C18orf32 (Chromosome 18 open reading frame 32), Sus scrofa [A0A8W4FGN2]

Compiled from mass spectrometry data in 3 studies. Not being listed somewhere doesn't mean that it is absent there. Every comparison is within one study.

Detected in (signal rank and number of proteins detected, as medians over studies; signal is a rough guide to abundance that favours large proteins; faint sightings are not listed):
- pancreas; rank 2400 of 6900 (1 study)
- pancreatic ductal organoids; rank 2900 of 8300 (1 study)
- caudate nucleus; rank 3500 of 5100 (1 study)